== Compounds identified in an ethanol extract of Havarti cheese ==

Havarti, a semi-soft Danish cow's-milk cheese, was extracted with ethanol and analysed by reversed-phase liquid chromatography with tandem mass spectrometry in positive ion mode. Compounds were named by library matching of fragment spectra. During ripening, bacterial and milk enzymes break caseins down into peptides and free amino acids.

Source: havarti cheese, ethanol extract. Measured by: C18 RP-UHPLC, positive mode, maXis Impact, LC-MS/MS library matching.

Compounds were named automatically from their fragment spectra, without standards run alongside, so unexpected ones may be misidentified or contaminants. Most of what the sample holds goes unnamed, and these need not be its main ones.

- Phenylalanine
- Tryptophan
- Tyrosine
- Tyrosyl-proline

The matches include free aromatic amino acids and the dipeptide tyrosyl-proline, consistent with casein breakdown during ripening; casein is rich in proline.